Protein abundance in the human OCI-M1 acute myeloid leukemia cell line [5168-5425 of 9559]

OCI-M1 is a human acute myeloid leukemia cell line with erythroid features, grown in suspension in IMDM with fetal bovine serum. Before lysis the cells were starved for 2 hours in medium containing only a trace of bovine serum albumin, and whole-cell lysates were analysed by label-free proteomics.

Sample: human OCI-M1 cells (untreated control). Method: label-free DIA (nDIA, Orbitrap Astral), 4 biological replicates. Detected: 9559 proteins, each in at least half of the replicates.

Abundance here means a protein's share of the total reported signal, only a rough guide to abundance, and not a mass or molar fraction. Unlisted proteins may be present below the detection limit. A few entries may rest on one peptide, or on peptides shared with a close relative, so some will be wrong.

5168. NDUFB7 (NADH dehydrogenase [ubiquinone] 1 beta subcomplex subunit 7)  17 ppm
5169. TOR4A (Torsin-4A)  17 ppm
5170. BLOC1S4 (Biogenesis of lysosome-related organelles complex 1 subunit 4)  17 ppm
5171. SLBP (Histone RNA hairpin-binding protein)  16 ppm
5172. CIC (Protein capicua homolog)  16 ppm
5173. APPL1 (DCC-interacting protein 13-alpha)  16 ppm
5174. VMA22 (Vacuolar ATPase assembly protein VMA22)  16 ppm
5175. WASHC2C (WASH complex subunit 2C)  16 ppm
5176. AFF4 (AF4/FMR2 family member 4)  16 ppm
5177. TAF7 (Transcription initiation factor TFIID subunit 7)  16 ppm
5178. MTSS1 (Protein MTSS 1)  16 ppm
5179. DSN1 (Kinetochore-associated protein DSN1 homolog)  16 ppm
5180. AGO3 (Protein argonaute-3)  16 ppm
5181. FNBP1L (Formin-binding protein 1-like)  16 ppm
5182. FDX2 (Ferredoxin-2, mitochondrial)  16 ppm
5183. PUS7L (Pseudouridylate synthase PUS7L)  16 ppm
5184. POF1B (Protein POF1B)  16 ppm
5185. RPP14 (Ribonuclease P protein subunit p14)  16 ppm
5186. ZFP36L2 (mRNA decay activator protein ZFP36L2)  16 ppm
5187. OSBPL6 (Oxysterol-binding protein-related protein 6)  16 ppm
5188. PHRF1 (PHD and RING finger domain-containing protein 1)  16 ppm
5189. OSBPL5 (Oxysterol-binding protein-related protein 5)  16 ppm
5190. DSCC1 (Sister chromatid cohesion protein DCC1)  16 ppm
5191. NFRKB (Nuclear factor related to kappa-B-binding protein)  16 ppm
5192. PXK (PX domain-containing protein kinase-like protein)  16 ppm
5193. ZNF281 (Zinc finger protein 281)  16 ppm
5194. KDELR2 (ER lumen protein-retaining receptor 2)  16 ppm
5195. CYB5R4 (Cytochrome b5 reductase 4)  16 ppm
5196. GALNT12 (Polypeptide N-acetylgalactosaminyltransferase 12)  16 ppm
5197. TMEM135 (Transmembrane protein 135)  16 ppm
5198. GNB4 (Guanine nucleotide-binding protein subunit beta-4)  16 ppm
5199. FOXJ3 (Forkhead box protein J3)  16 ppm
5200. E2F6 (Transcription factor E2F6)  16 ppm
5201. SENP1 (Sentrin-specific protease 1)  16 ppm
5202. ISG20L2 (Interferon-stimulated 20 kDa exonuclease-like 2)  16 ppm
5203. FAM118B (Protein FAM118B)  16 ppm
5204. FCGR2C (Low affinity immunoglobulin gamma Fc region receptor II-c)  16 ppm
5205. DHX34 (Probable ATP-dependent RNA helicase DHX34)  16 ppm
5206. ATP5IF1 (ATPase inhibitor, mitochondrial)  16 ppm
5207. SCRN3 (Secernin-3)  16 ppm
5208. ADPRM (Manganese-dependent ADP-ribose/CDP-alcohol diphosphatase)  16 ppm
5209. RICTOR (Rapamycin-insensitive companion of mTOR)  16 ppm
5210. SMIM12 (Small integral membrane protein 12)  16 ppm
5211. SIPA1L1 (Signal-induced proliferation-associated 1-like protein 1)  16 ppm
5212. TRPV2 (Transient receptor potential cation channel subfamily V member 2)  16 ppm
5213. SYTL4 (Synaptotagmin-like protein 4)  16 ppm
5214. AGGF1 (Angiogenic factor with G patch and FHA domains 1)  16 ppm
5215. LYSMD2 (LysM and putative peptidoglycan-binding domain-containing protein 2)  16 ppm
5216. ABCC11 (ATP-binding cassette sub-family C member 11)  16 ppm
5217. MIS12 (Protein MIS12 homolog)  16 ppm
5218. ESS2 (Splicing factor ESS-2 homolog)  16 ppm
5219. PDPK1 (3-phosphoinositide-dependent protein kinase 1)  16 ppm
5220. PISD (Phosphatidylserine decarboxylase proenzyme, mitochondrial)  16 ppm
5221. KRIT1 (Krev interaction trapped protein 1)  16 ppm
5222. NR3C1 (Glucocorticoid receptor)  16 ppm
5223. FNBP4 (Formin-binding protein 4)  16 ppm
5224. YJU2 (Splicing factor YJU2)  16 ppm
5225. ADARB1 (Double-stranded RNA-specific editase 1)  16 ppm
5226. LGALSL (Galectin-related protein)  16 ppm
5227. TUT1 (Speckle targeted PIP5K1A-regulated poly(A) polymerase)  16 ppm
5228. LIN9 (Protein lin-9 homolog)  16 ppm
5229. GRAMD1B (Protein Aster-B)  16 ppm
5230. DNAJC6 (Auxilin)  16 ppm
5231. AAGAB (Alpha- and gamma-adaptin-binding protein p34)  16 ppm
5232. TULP3 (Tubby-related protein 3)  16 ppm
5233. SPECC1L (Cytospin-A)  16 ppm
5234. SDE2 (Splicing regulator SDE2)  16 ppm
5235. CD4 (T-cell surface glycoprotein CD4)  16 ppm
5236. FGD3 (FYVE, RhoGEF and PH domain-containing protein 3)  16 ppm
5237. CNOT4 (CCR4-NOT transcription complex subunit 4)  16 ppm
5238. TOR1B (Torsin-1B)  16 ppm
5239. DNAJC16 (DnaJ homolog subfamily C member 16)  16 ppm
5240. BPHL (Serine hydrolase BPHL)  16 ppm
5241. MAPK15 (Mitogen-activated protein kinase 15)  16 ppm
5242. PARP10 (Protein mono-ADP-ribosyltransferase PARP10)  16 ppm
5243. FBXO3 (F-box only protein 3)  16 ppm
5244. DOLK (Dolichol kinase)  16 ppm
5245. INPP4B (Inositol polyphosphate 4-phosphatase type II)  16 ppm
5246. PHF2 (Lysine-specific demethylase PHF2)  16 ppm
5247. EEF2K (Eukaryotic elongation factor 2 kinase)  16 ppm
5248. LYRM4 (LYR motif-containing protein 4)  16 ppm
5249. GRAMD1A (Protein Aster-A)  16 ppm
5250. BDH1 (D-beta-hydroxybutyrate dehydrogenase, mitochondrial)  16 ppm
5251. DICER1 (Endoribonuclease Dicer)  16 ppm
5252. LENG1 (Leukocyte receptor cluster member 1)  16 ppm
5253. COMMD1 (COMM domain-containing protein 1)  16 ppm
5254. NUDT12 (NAD-capped RNA hydrolase NUDT12)  16 ppm
5255. COL6A3 (Collagen alpha-3(VI) chain)  16 ppm
5256. GCAT (2-amino-3-ketobutyrate coenzyme A ligase, mitochondrial)  16 ppm
5257. SBF1 (Myotubularin-related protein 5)  16 ppm
5258. FLYWCH2 (FLYWCH family member 2)  16 ppm
5259. MRGBP (MRG/MORF4L-binding protein)  16 ppm
5260. UBR3 (E3 ubiquitin-protein ligase UBR3)  16 ppm
5261. SLC7A2 (Cationic amino acid transporter 2)  16 ppm
5262. GCC2 (GRIP and coiled-coil domain-containing protein 2)  16 ppm
5263. NME6 (Nucleoside diphosphate kinase 6)  16 ppm
5264. PRND (Prion-like protein doppel)  16 ppm
5265. RUNX2 (Runt-related transcription factor 2)  16 ppm
5266. ZNRF2 (E3 ubiquitin-protein ligase ZNRF2)  16 ppm
5267. DUS1L (tRNA-dihydrouridine(16/17) synthase [NAD(P)(+)]-like)  16 ppm
5268. TSPAN3 (Tetraspanin-3)  16 ppm
5269. CRADD (Death domain-containing protein CRADD)  16 ppm
5270. NSUN4 (5-cytosine rRNA methyltransferase NSUN4)  16 ppm
5271. INO80 (Chromatin-remodeling ATPase INO80)  16 ppm
5272. ZDHHC13 (Palmitoyltransferase ZDHHC13)  16 ppm
5273. MAN2A2 (Alpha-mannosidase 2x)  16 ppm
5274. SLC36A1 (Proton-coupled amino acid transporter 1)  16 ppm
5275. FBP1 (Fructose-1,6-bisphosphatase 1)  16 ppm
5276. NRBF2 (Nuclear receptor-binding factor 2)  16 ppm
5277. RAB33A (Ras-related protein Rab-33A)  16 ppm
5278. PKMYT1 (Membrane-associated tyrosine- and threonine-specific cdc2-inhibitory kinase)  16 ppm
5279. GOLGA5 (Golgin subfamily A member 5)  16 ppm
5280. ANO6 (Anoctamin-6)  16 ppm
5281. SNX4 (Sorting nexin-4)  16 ppm
5282. MRPL52 (Large ribosomal subunit protein mL52)  16 ppm
5283. TMF1 (TATA element modulatory factor)  16 ppm
5284. SETX (Probable helicase senataxin)  16 ppm
5285. GTSE1 (G2 and S phase-expressed protein 1)  16 ppm
5286. TMEM69 (Transmembrane protein 69)  16 ppm
5287. HERC5 (E3 ISG15--protein ligase HERC5)  16 ppm
5288. OGFOD2 (2-oxoglutarate and iron-dependent oxygenase domain-containing protein 2)  16 ppm
5289. DPAGT1 (UDP-N-acetylglucosamine--dolichyl-phosphate N-acetylglucosaminephosphotransferase)  16 ppm
5290. LRRC41 (Leucine-rich repeat-containing protein 41)  16 ppm
5291. OLFML3 (Olfactomedin-like protein 3)  16 ppm
5292. EFR3A (Protein EFR3 homolog A)  16 ppm
5293. GCFC2 (Intron Large complex component GCFC2)  16 ppm
5294. NKAP (NF-kappa-B-activating protein)  16 ppm
5295. KDM1B (Lysine-specific histone demethylase 2)  16 ppm
5296. PTPRS (Receptor-type tyrosine-protein phosphatase S)  16 ppm
5297. CERS6 (Ceramide synthase 6)  15 ppm
5298. FAM177A1 (Protein FAM177A1)  15 ppm
5299. CHM (Rab proteins geranylgeranyltransferase component A 1)  15 ppm
5300. MTFR1 (Mitochondrial fission regulator 1)  15 ppm
5301. ZYG11B (Protein zyg-11 homolog B)  15 ppm
5302. ARL2BP (ADP-ribosylation factor-like protein 2-binding protein)  15 ppm
5303. PLEKHO2 (Pleckstrin homology domain-containing family O member 2)  15 ppm
5304. TUT7 (Terminal uridylyltransferase 7)  15 ppm
5305. ORC1 (Origin recognition complex subunit 1)  15 ppm
5306. JAK1 (Tyrosine-protein kinase JAK1)  15 ppm
5307. RALGAPA1 (Ral GTPase-activating protein subunit alpha-1)  15 ppm
5308. PROSER2 (Proline and serine-rich protein 2)  15 ppm
5309. IPO13 (Importin-13)  15 ppm
5310. ING2 (Inhibitor of growth protein 2)  15 ppm
5311. TDRKH (Tudor and KH domain-containing protein)  15 ppm
5312. SLC5A3 (Sodium/myo-inositol cotransporter)  15 ppm
5313. MKLN1 (Muskelin)  15 ppm
5314. TMUB2 (Transmembrane and ubiquitin-like domain-containing protein 2)  15 ppm
5315. CYBC1 (Cytochrome b-245 chaperone 1)  15 ppm
5316. AHCYL2 (Adenosylhomocysteinase 3)  15 ppm
5317. DHH (Desert hedgehog protein)  15 ppm
5318. EPG5 (Ectopic P granules protein 5 homolog)  15 ppm
5319. TSPYL1 (Testis-specific Y-encoded-like protein 1)  15 ppm
5320. CHPF2 (Chondroitin sulfate glucuronyltransferase)  15 ppm
5321. CHAC2 (Glutathione-specific gamma-glutamylcyclotransferase 2)  15 ppm
5322. LRIF1 (Ligand-dependent nuclear receptor-interacting factor 1)  15 ppm
5323. LAPTM4B (Lysosomal-associated transmembrane protein 4B)  15 ppm
5324. POLG (DNA polymerase subunit gamma-1)  15 ppm
5325. LDAF1 (Lipid droplet assembly factor 1)  15 ppm
5326. MBD4 (Methyl-CpG-binding domain protein 4)  15 ppm
5327. TTC13 (Tetratricopeptide repeat protein 13)  15 ppm
5328. TSEN2 (tRNA-splicing endonuclease subunit Sen2)  15 ppm
5329. SESN2 (Sestrin-2)  15 ppm
5330. MICALL1 (MICAL-like protein 1)  15 ppm
5331. COL6A1 (Collagen alpha-1(VI) chain)  15 ppm
5332. EAF1 (ELL-associated factor 1)  15 ppm
5333. MYO1E (Unconventional myosin-Ie)  15 ppm
5334. BOLA1 (BolA-like protein 1)  15 ppm
5335. LRCH1 (Leucine-rich repeat and calponin homology domain-containing protein 1)  15 ppm
5336. SELENOT (Thioredoxin reductase-like selenoprotein T)  15 ppm
5337. DDX11 (ATP-dependent DNA helicase DDX11)  15 ppm
5338. ICMT (Protein-S-isoprenylcysteine O-methyltransferase)  15 ppm
5339. NCOA2 (Nuclear receptor coactivator 2)  15 ppm
5340. USP32 (Ubiquitin carboxyl-terminal hydrolase 32)  15 ppm
5341. SMG5 (Nonsense-mediated mRNA decay factor SMG5)  15 ppm
5342. ZCCHC9 (Zinc finger CCHC domain-containing protein 9)  15 ppm
5343. RB1CC1 (RB1-inducible coiled-coil protein 1)  15 ppm
5344. CDCA3 (Cell division cycle-associated protein 3)  15 ppm
5345. ZBTB8OS (Protein archease)  15 ppm
5346. TMEM106B (Transmembrane protein 106B)  15 ppm
5347. MLST8 (Target of rapamycin complex subunit LST8)  15 ppm
5348. TANGO6 (Transport and Golgi organization protein 6 homolog)  15 ppm
5349. FBXO38 (F-box only protein 38)  15 ppm
5350. ZNF609 (Zinc finger protein 609)  15 ppm
5351. MT-CO3 (Cytochrome c oxidase subunit 3)  15 ppm
5352. HNF1A (Hepatocyte nuclear factor 1-alpha)  15 ppm
5353. USP36 (Ubiquitin carboxyl-terminal hydrolase 36)  15 ppm
5354. FILIP1L (Filamin A-interacting protein 1-like)  15 ppm
5355. FOXP1 (Forkhead box protein P1)  15 ppm
5356. STAP1 (Signal-transducing adaptor protein 1)  15 ppm
5357. SIRT1 (NAD-dependent protein deacetylase sirtuin-1)  15 ppm
5358. GIGYF1 (GRB10-interacting GYF protein 1)  15 ppm
5359. NKIRAS2 (NF-kappa-B inhibitor-interacting Ras-like protein 2)  15 ppm
5360. ISCA2 (Iron-sulfur cluster assembly 2 homolog, mitochondrial)  15 ppm
5361. POTEF (POTE ankyrin domain family member F)  15 ppm
5362. ELF2 (ETS-related transcription factor Elf-2)  15 ppm
5363. METTL2B (tRNA N(3)-cytidine methyltransferase METTL2B)  15 ppm
5364. INTS15 (Integrator complex subunit 15)  15 ppm
5365. ZNF385A (Zinc finger protein 385A)  15 ppm
5366. TIMM17A (Mitochondrial import inner membrane translocase subunit Tim17-A)  15 ppm
5367. BOD1L1 (Biorientation of chromosomes in cell division protein 1-like 1)  15 ppm
5368. ACAD11 (Acyl-CoA dehydrogenase family member 11)  15 ppm
5369. SMG7 (Nonsense-mediated mRNA decay factor SMG7)  15 ppm
5370. FAM83D (Protein FAM83D)  15 ppm
5371. ASAP1 (Arf-GAP with SH3 domain, ANK repeat and PH domain-containing protein 1)  15 ppm
5372. PPP1R21 (Protein phosphatase 1 regulatory subunit 21)  15 ppm
5373. WRN (Bifunctional 3'-5' exonuclease/ATP-dependent helicase WRN)  15 ppm
5374. FABP6 (Gastrotropin)  15 ppm
5375. CLK3 (Dual specificity protein kinase CLK3)  15 ppm
5376. KDM4A (Lysine-specific demethylase 4A)  15 ppm
5377. GALC (Galactocerebrosidase)  15 ppm
5378. NOA1 (Nitric oxide-associated protein 1)  15 ppm
5379. IFIH1 (Interferon-induced helicase C domain-containing protein 1)  15 ppm
5380. ITM2B (Integral membrane protein 2B)  15 ppm
5381. EPM2AIP1 (EPM2A-interacting protein 1)  15 ppm
5382. NCOA6 (Nuclear receptor coactivator 6)  15 ppm
5383. TMEM63A (Mechanosensitive cation channel TMEM63A)  15 ppm
5384. THTPA (Thiamine-triphosphatase)  15 ppm
5385. FBXL20 (F-box/LRR-repeat protein 20)  15 ppm
5386. SMARCAL1 (SWI/SNF-related matrix-associated actin-dependent regulator of chromatin subfamily A-like protein 1)  15 ppm
5387. MPC1 (Mitochondrial pyruvate carrier 1)  15 ppm
5388. STAT4 (Signal transducer and activator of transcription 4)  15 ppm
5389. GSTCD (Glutathione S-transferase C-terminal domain-containing protein)  15 ppm
5390. VMP1 (Vacuole membrane protein 1)  15 ppm
5391. AGA (N(4)-(beta-N-acetylglucosaminyl)-L-asparaginase)  15 ppm
5392. NEU2 (Sialidase-2)  15 ppm
5393. ITCH (E3 ubiquitin-protein ligase Itchy homolog)  15 ppm
5394. EIF4ENIF1 (Eukaryotic translation initiation factor 4E transporter)  15 ppm
5395. IFI27L2 (Interferon alpha-inducible protein 27-like protein 2)  15 ppm
5396. CEP192 (Centrosomal protein of 192 kDa)  15 ppm
5397. ARHGEF18 (Rho guanine nucleotide exchange factor 18)  15 ppm
5398. RAD51C (DNA repair protein RAD51 homolog 3)  15 ppm
5399. RUFY3 (Protein RUFY3)  15 ppm
5400. DMTN (Dematin)  15 ppm
5401. TEC (Tyrosine-protein kinase Tec)  15 ppm
5402. CDC42BPB (Serine/threonine-protein kinase MRCK beta)  15 ppm
5403. PHC3 (Polyhomeotic-like protein 3)  15 ppm
5404. RGS14 (Regulator of G-protein signaling 14)  15 ppm
5405. HOXC8 (Homeobox protein Hox-C8)  15 ppm
5406. NCOR2 (Nuclear receptor corepressor 2)  15 ppm
5407. WWP1 (NEDD4-like E3 ubiquitin-protein ligase WWP1)  15 ppm
5408. PROS1 (Vitamin K-dependent protein S)  15 ppm
5409. ZNF384 (Zinc finger protein 384)  15 ppm
5410. ZFAND1 (AN1-type zinc finger protein 1)  15 ppm
5411. MED9 (Mediator of RNA polymerase II transcription subunit 9)  15 ppm
5412. ATRX (Transcriptional regulator ATRX)  15 ppm
5413. DOLPP1 (Dolichyldiphosphatase 1)  15 ppm
5414. MBTD1 (MBT domain-containing protein 1)  15 ppm
5415. PIEZO1 (Piezo-type mechanosensitive ion channel component 1)  15 ppm
5416. RAD51AP1 (RAD51-associated protein 1)  15 ppm
5417. MAP4K5 (Mitogen-activated protein kinase kinase kinase kinase 5)  15 ppm
5418. PDE2A (cGMP-dependent 3',5'-cyclic phosphodiesterase)  15 ppm
5419. DFFB (DNA fragmentation factor subunit beta)  15 ppm
5420. CIZ1 (Cip1-interacting zinc finger protein)  15 ppm
5421. MYO19 (Unconventional myosin-XIX)  15 ppm
5422. DNA2 (DNA replication ATP-dependent helicase/nuclease DNA2)  15 ppm
5423. MCL1 (Induced myeloid leukemia cell differentiation protein Mcl-1)  15 ppm
5424. ACYP2 (Acylphosphatase-2)  15 ppm
5425. SNUPN (Snurportin-1)  15 ppm